APOO (MICOS complex subunit), Felis catus

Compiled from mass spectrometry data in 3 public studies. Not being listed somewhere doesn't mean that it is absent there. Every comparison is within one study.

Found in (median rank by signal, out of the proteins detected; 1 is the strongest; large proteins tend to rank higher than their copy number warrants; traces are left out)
• oocytes — no. 380 of 3200 (1 study)
• skeletal muscle — no. 380 of 2100 (1 study)
• renal cortex — no. 1700 of 2600 (1 study)